## 5574912, Aspartate--tRNA ligase, cytoplasmic, Aedes aegypti [Q17H99]

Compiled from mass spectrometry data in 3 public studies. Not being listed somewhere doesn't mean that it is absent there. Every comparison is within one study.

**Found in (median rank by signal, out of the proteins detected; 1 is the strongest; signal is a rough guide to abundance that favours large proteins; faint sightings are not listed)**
testis (Aedes aegypti with Wolbachia pipientis) — no. 350 of 2400 (1 study)
embryo (Aedes aegypti with Wolbachia pipientis) — no. 300 of 1000 (1 study)
midgut — no. 510 of 2900 (1 study)
Aag-2 cells (Aedes aegypti with Chikungunya virus) — no. 440 of 1300 (1 study)
Aag-2 cells — no. 490 of 1400 (1 study)